**Mus musculus Nsun7 Putative methyltransferase NSUN7**

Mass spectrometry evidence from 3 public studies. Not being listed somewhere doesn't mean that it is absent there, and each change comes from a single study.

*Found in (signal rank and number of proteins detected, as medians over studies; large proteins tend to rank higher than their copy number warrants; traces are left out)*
* cytotoxic T cells	#3500 of 6800 (2 studies, 3400 to 3600)

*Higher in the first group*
* Ctu1 knockout vs control, both with 50 nM rapamycin [mouse EPP2 pancreatic cancer cells with doxycycline-induced Cas9]: 1.5× (n=5)
* 50 nM rapamycin (40 h) vs DMSO in Ctu1 knockout cells [mouse EPP2 pancreatic cancer cells with doxycycline-induced Cas9]: 1.6× (n=5)

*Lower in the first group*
* Usp30 knockout vs wild type, IL-2 maintained [in vitro activated cytotoxic T lymphocytes from mouse, maintained in IL-2]: 1.9× (n=4)
* Usp30 knockout vs wild type, both restimulated with anti-CD3 for 4.5 h [in vitro activated cytotoxic T lymphocytes from mouse, maintained in IL-2]: 1.6× (n=4)
* Usp30 knockout vs wild type, both restimulated with anti-CD3 for 4.5 h plus cycloheximide [in vitro activated cytotoxic T lymphocytes from mouse, maintained in IL-2]: 1.7× (n=4)